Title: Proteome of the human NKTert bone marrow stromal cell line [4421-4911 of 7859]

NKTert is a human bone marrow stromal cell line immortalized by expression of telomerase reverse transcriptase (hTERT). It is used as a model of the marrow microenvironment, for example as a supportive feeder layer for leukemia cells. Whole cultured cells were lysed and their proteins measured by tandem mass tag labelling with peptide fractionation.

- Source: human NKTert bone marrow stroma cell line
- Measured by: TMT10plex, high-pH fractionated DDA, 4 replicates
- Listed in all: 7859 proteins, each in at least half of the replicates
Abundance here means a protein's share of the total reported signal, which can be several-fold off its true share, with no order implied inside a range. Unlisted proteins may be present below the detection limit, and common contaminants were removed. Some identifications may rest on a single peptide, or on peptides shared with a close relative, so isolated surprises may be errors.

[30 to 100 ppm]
- AAMDC
- ABCB10
- ACSF3
- ACTR8
- ADAM17
- ADGRL2
- AGPAT3
- AKAP1
- ALDH2
- ALS2
- ANKRD54
- ARF6
- ARHGAP22
- ARK2N
- ARL1
- ATG9A
- ATP11B
- AVEN
- BAG1
- BBS7
- BCR
- BIRC2
- BLOC1S3
- BRAT1
- BRD3
- BUB1
- C12ORF45
- C17ORF62
- C2orf69
- C4A
- CABIN1
- CBLB
- CCDC51
- CCDC9B
- CCNB2
- CD9
- CDC42EP1
- CDH11
- CEP170B
- CEP85
- CFAP20
- CHD9
- CHTF18
- CLCN3
- CNPY3
- COMMD10
- COPZ2
- CRIP1
- CXXC1
- DBT
- DDX11
- DGCR8
- DMAP1
- DNAJC17
- DNAJC5
- DOCK3
- DSE
- DUSP23
- DYNLL2
- EIF4E2
- ELP6
- EPB41
- ERCC5
- FADD
- FARP1
- FIRRM
- GABPB1
- GBP2
- GDAP2
- GLIPR1
- GNG12
- GTF2H4
- H0YIV9, Glutamyl-tRNA(Gln) amidotransferase subunit C, mitochondrial
- HABP4
- HKR1
- HPS5
- IAH1
- IDI1
- IFT172
- INPP4A
- INTS10
- ITGB3
- JUP
- KAT2A
- KATNA1
- KIAA1671
- KIRREL1
- KNSTRN
- LAMTOR1
- LDB1
- LIMD1
- LRCH1
- MACO1
- MADD
- MAN2B2
- MANEA
- MBOAT2
- MCM3AP
- MCOLN1
- MGST3
- MIEN1
- MPC2
- MPI
- MPPE1
- MRPL10
- MRPL43
- MRPS10
- MTMR14
- MTMR2
- MTRF1L
- NABP2
- NANP
- NCKIPSD
- NDUFA5
- NDUFB3
- NFATC1
- NOL12
- NPEPL1
- NSL1
- OFD1
- OSBPL2
- OSGEPL1
- PANX1
- PCCA
- PEX3
- PGAP4
- PIH1D1
- PIN4
- PLD1
- PLXNA1
- PLXNA4
- PNISR
- POGK
- POLB
- PPP1R13L
- PRCP
- PTGFRN
- PTP4A2
- PTTG1IP
- PUS7L
- RAB27B
- RAB5B
- RAP2B
- RBM45
- RCL1
- RNASEH2A
- RPP14
- RRM2B
- RTL8C
- SATB2
- SCAMP4
- SCD5
- SCRN3
- SERINC1
- SH3D19
- SH3RF1
- SIK3
- SIPA1
- SLC20A1
- SLC25A4
- SLC35B2
- SLC4A4
- SMN1
- SNX16
- SNX33
- SOCS6
- SPAST
- SPG7
- SPIN1
- SPR
- SSR1
- SSR2
- SSU72
- STEEP1
- STK11IP
- SUCO
- SUOX
- SVIP
- SYTL2
- TAB1
- TANC1
- TANC2
- TARBP2
- TIMELESS
- TIMM23
- TIMM29
- TLE4
- TLK1
- TMCC1
- TMEM165
- TMEM209
- TMLHE
- TRAM1
- TRAPPC10
- TRAPPC13
- TRIM38
- TRMT2A
- TSC22D2
- TSC22D3
- TSPAN6
- TUT1
- UBP1
- UBR3
- UFM1
- UNC119B
- UQCRH
- UTP23
- UVRAG
- VPS13B
- VTI1A
- ZCCHC24
- ZDHHC20
- ZNF512B
- ZSWIM8

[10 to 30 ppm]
- ABCB6
- ACSF2
- ACYP1
- ADA
- AFTPH
- AGAP1
- AGGF1
- AIFM2
- AKAP10
- ALMS1
- ANKRD27
- ANKRD44
- ANKS1A
- AP1S1
- AP5Z1
- ARFRP1
- ARL6
- ARSA
- ARSB
- ATG14
- ATPAF1
- B4GALT1
- BABAM2
- BAP1
- BBS2
- BRI3BP
- BRIP1
- BRMS1L
- C12orf57
- C17ORF80
- C19orf47
- C1GALT1C1
- C1ORF167
- CARD6
- CARMIL1
- CASC3
- CCN2
- CCS
- CD276
- CD82
- CDCA8
- CDIPT
- CDK5
- CENPH
- CENPV
- CERCAM
- CFAP36
- CHPF2
- CLSTN1
- CMC1
- CMTR2
- CNNM3
- CNOT7
- CNOT9
- CNTNAP1
- COPS7B
- CORO1A
- CRYL1
- CTBS
- CTSK
- CUEDC2
- CWC25
- CYBRD1
- DCUN1D3
- DDI2
- DDX4
- DECR2
- DGLUCY
- DMXL2
- DPH2
- DPY19L1
- DPY30
- DR1
- DROSHA
- EHD3
- ELMO1
- ELMSAN1
- EMB
- EMC8
- EML2
- ENTPD4
- EP300
- ETNK1
- EXOSC2
- FAM32A
- FAM83G
- FCF1
- FKBP11
- FKBP1A
- FKBP2
- FOSL2
- FUCA1
- FUNDC2
- GAS6
- GINS1
- GMIP
- GNB2
- GOLGA7
- GPC1
- GSTCD
- GYPC
- H7C0C1
- HDHD3
- HMOX1
- HPS3
- IFT27
- IGFBP7
- IMP3
- IRAK4
- IRF9
- ITPA
- JAGN1
- JUNB
- KATNAL1
- KCMF1
- KCNMA1
- KCTD9
- KIF16B
- KNOP1
- KRT8
- LAGE3
- LIG4
- LIN7C
- LITAF
- MAGEC1
- MAP3K3
- MAP4K3
- MAPK7
- MBD3
- MBLAC2
- MCAT
- MED18
- MED4
- MICOS13
- MIEF1
- MINDY3
- MNAT1
- MOB2
- MOB3A
- MRGBP
- MROH1
- MRPL13
- MRPS16
- MRPS33
- MTCH2
- MTM1
- MYO10
- NAA30
- NADSYN1
- NCOA3
- NDUFB4
- NDUFS4
- NFU1
- NHEJ1
- NHERF2
- NKIRAS1
- NR2C2AP
- NSMAF
- NSMCE1
- NTPCR
- NUDT16
- NXT2
- OARD1
- OBI1
- OSMR
- OTUD4
- OTUD7B
- PAIP2
- PCCB
- PCOLCE
- PDSS2
- PEX16
- PEX5
- PFDN6
- PHRF1
- PIGU
- PIP4K2A
- PIP4P1
- PNKD
- POLE2
- POLR2D
- PPP1R3D
- PPP2R5E
- PRPF18
- PTPRK
- R3HCC1
- RBBP9
- REEP3
- REL
- RELL1
- RHOT1
- RIMOC1
- RNASEH2C
- RNF123
- RNF2
- RPP25
- RPS6KC1
- RRN3
- RRP36
- RSBN1L
- SCLT1
- SDHAF2
- SEPT6
- SERINC3
- SETD1A
- SH3BP5
- SHKBP1
- SIAE
- SLC16A7
- SLC25A19
- SLC30A7
- SLC35A1
- SLC4A7
- SNX15
- SNX18
- SPECC1
- SPG21
- STIL
- STX6
- STXBP4
- SUDS3
- SUMF1
- SYNGR2
- SYNPO
- TACC2
- TAF1
- TANK
- TAPT1
- TBC1D17
- TECPR1
- TECPR2
- TEFM
- TENT4B
- TES
- TEX2
- TIMM9
- TMEM120A
- TMEM181
- TPRG1L
- TPST1
- TRAF3IP1
- TRAPPC2
- TRIM2
- TRNAU1AP
- TSPYL1
- TSR2
- TSSC1
- TUBGCP5
- TUBGCP6
- TULP3
- TXNIP
- TXNRD2
- UBAC2
- UBE2L6
- UBE2V1
- UBIAD1
- UBQLN1
- UBQLN2
- USE1
- VANGL1
- VPS37A
- VPS37B
- VPS72
- WAC
- WDR45B
- WDR7
- WDR73
- WDR77
- WWP2
- YIF1A
- YIPF3
- ZFYVE19
- ZFYVE9
- ZNF277
- ZNF384
- ZNF714
- ZNF830